Phosphoinositide species in mouse pancreas

Whole pancreas was taken from perfused adult male C57BL/6J mice and frozen immediately. Acid extraction, phosphate methylation and supercritical fluid chromatography–MS/MS were used to quantify phosphatidylinositol and its phosphorylated derivatives by molecular species. The tissue is mostly exocrine acinar cells, with a small fraction of endocrine islets.

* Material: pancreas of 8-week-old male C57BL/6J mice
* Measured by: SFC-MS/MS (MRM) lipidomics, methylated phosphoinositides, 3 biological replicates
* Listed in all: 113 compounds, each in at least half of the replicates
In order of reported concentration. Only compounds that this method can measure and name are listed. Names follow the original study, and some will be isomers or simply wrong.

* PI 38:4
* PI 38:3
* PI 38:5
* PI 40:6
* PI 32:0
* PI 40:7
* PI 40:5
* PI 38:6
* PI 36:2
* PI 40:4
* PI 36:1
* PI 34:1
* PIP2(4,5) 38:4
* PIP 38:4
* PI 34:0
* PI 36:0
* PI 36:5
* PI 40:3
* PIP2(4,5) 38:3
* PIP2(3,5) 38:4
* PI 32:1
* PIP2(4,5) 36:2
* PIP 36:2
* PIP2(3,4) 38:4
* PIP 38:3
* PIP2(4,5) 38:5
* PIP2(4,5) 36:4
* PIP 34:2
* PIP 34:1
* PIP 38:5
* PIP 36:4
* PIP 36:3
* PIP2(4,5) 36:3
* PIP 34:0
* PIP 40:5
* PIP2(3,5) 36:2
* PIP2(4,5) 34:2
* PIP2(4,5) 40:5
* PIP 38:6
* PIP 36:0
* PIP 32:1
* PIP 40:4
* PIP2(3,4) 38:3
* PIP 38:2
* PIP2(3,5) 38:3
* PIP 36:5
* PIP 40:7
* PIP2 36:2
* PIP2(3,5) 36:4
* PIP2(4,5) 40:4
* PIP2(4,5) 38:2
* PIP 32:2
* PIP 40:3
* PIP 36:6
* PIP2(3,4) 36:4
* PIP2(4,5) 36:5
* PIP2(3,4) 38:5
* PIP2(3,5) 34:2
* PIP2(3,5) 36:3
* PIP2(4,5) 40:7
* PIP3 38:4
* PIP2(4,5) 32:1
* PIP2(3,5) 38:5
* PIP2(3,5) 40:5
* PIP2(3,5) 40:6
* PIP2 34:2
* PIP2 34:0
* PIP2(3,4) 36:3
* PIP2(3,4) 40:6
* PIP2(3,5) 38:6
* PIP2(3,4) 40:5
* PIP2(4,5) 40:3
* PIP2(3,4) 40:4
* PIP2(3,5) 40:4
* PIP2(3,4) 38:2
* PIP2(3,4) 38:6
* PIP2(4,5) 32:2
* PIP3 36:4
* PIP3 36:3
* PIP2(3,5) 38:2
* PIP2(4,5) 36:6
* PIP2(3,5) 36:5
* PIP2(3,5) 40:7
* PIP3 38:3
* PIP2(3,4) 40:7
* PIP2(3,4) 36:5
* PIP3 34:2
* PIP3 38:6
* PIP3 34:0
* PIP2(3,5) 40:3
* PIP3 32:0
* PIP3 36:2
* PIP3 38:5
* PIP3 40:3
* PIP3 40:4
* PIP3 40:6
* PIP2(3,4) 40:3
* PIP3 40:7
* PIP3 34:1
* PIP3 38:2
* PIP3 36:6
* PIP2(3,5) 32:1
* PIP3 32:1
* PIP3 32:2
* PIP3 36:0
* PIP2(3,4) 36:6
* PIP3 36:1
* PIP2 32:1
* PIP3 36:5
* PIP3 40:5
* PIP2 32:2
* PIP2(3,5) 32:2
* PIP2(3,5) 36:6

PI 38:4 makes up the bulk of the list, followed by PI 38:3, 38:5 and 40:6. Phosphorylated species are comparatively sparse, the largest being PI(4,5)P2 38:4 and the 38:4 monophosphate. PIP3 species are far lower still.